Title: PE 17:0_16:1

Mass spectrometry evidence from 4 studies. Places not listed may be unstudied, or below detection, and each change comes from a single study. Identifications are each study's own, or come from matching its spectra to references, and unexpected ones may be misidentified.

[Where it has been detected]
* A549 cells (Homo sapiens)	2 studies
* A549 cells (Homo sapiens with Rickettsia parkeri)	1 study
* MCF-7 cells (Homo sapiens)	1 study
* T-47D cells (Homo sapiens)	1 study
* bone marrow-derived macrophages (Mus musculus)	1 study

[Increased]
* TLR2 ligand (48 h) vs untreated [bone marrow-derived macrophages from male C57BL/6J mice]: quantified only in TLR2 (n=4)
* TLR7 ligand (48 h) vs untreated [bone marrow-derived macrophages from male C57BL/6J mice]: quantified only in TLR7 (n=4)
* TLR9 ligand (48 h) vs untreated [bone marrow-derived macrophages from male C57BL/6J mice]: quantified only in TLR9 (n=4)
* TLR2 ligand (24 h) vs untreated [bone marrow-derived macrophages differentiated in culture from C57BL/6J mice]: 2.1× (n=4)
* TLR7 ligand (24 h) vs untreated [bone marrow-derived macrophages differentiated in culture from C57BL/6J mice]: 2.5× (n=4)
* TLR9 ligand (24 h) vs untreated [bone marrow-derived macrophages differentiated in culture from C57BL/6J mice]: 2.6× (n=4)
* TLR2 ligand (48 h) vs untreated [bone marrow-derived macrophages differentiated in culture from C57BL/6J mice]: 5.8× (n=4); this study has 3 more such comparisons
* TLR2 ligand (48 h) vs untreated [bone marrow-derived macrophages from C57BL/6J mice]: 4.7× (n=4)
* TLR4 ligand (48 h) vs untreated [bone marrow-derived macrophages from C57BL/6J mice]: 3.3× (n=4)
* TLR7 ligand (48 h) vs untreated [bone marrow-derived macrophages from C57BL/6J mice]: 5.1× (n=4)
* TLR9 ligand (48 h) vs untreated [bone marrow-derived macrophages from C57BL/6J mice]: 5× (n=4)
* TLR4 ligand (48 h) vs untreated, in MyD88 knockout [bone marrow-derived macrophages from C57BL/6J mice]: 2.2× (n=4)
* interferon-beta vs untreated [bone marrow-derived macrophages from C57BL/6J mice, wild-type]: 1.6× (n=4)
* interferon-gamma vs untreated [bone marrow-derived macrophages from C57BL/6J mice, wild-type]: 1.5× (n=4)
* TLR4 ligand vs untreated [bone marrow-derived macrophages from C57BL/6J mice, wild-type]: 3.9× (n=4)
* TLR4 ligand plus interferon-gamma vs untreated [bone marrow-derived macrophages from C57BL/6J mice, wild-type]: 2.7× (n=4); this study has 3 more such comparisons
* palbociclib (200 nM, 7 days) vs DMSO [human T-47D breast cancer cells]: 1.6× (n=4)

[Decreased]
* giredestrant plus palbociclib (7 days) vs DMSO [human MCF-7 breast cancer cells]: 2.1× (n=4)